Title: JEQ12_012988, Vinculin in Ovis aries [A0A6P7DH72]

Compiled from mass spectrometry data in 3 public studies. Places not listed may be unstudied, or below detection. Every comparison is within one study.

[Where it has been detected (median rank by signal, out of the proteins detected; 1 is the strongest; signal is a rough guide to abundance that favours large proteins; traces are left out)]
• lymphatic muscle cells | no. 34 of 770 (1 study)
• liver | no. 350 of 4800 (1 study)

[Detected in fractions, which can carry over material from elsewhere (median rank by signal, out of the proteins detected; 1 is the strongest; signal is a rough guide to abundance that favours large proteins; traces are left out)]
• amniotic epithelial cells, microvesicle-depleted culture medium | no. 220 of 2100 (1 study)
• amniotic epithelial cells, culture medium | no. 270 of 2400 (1 study)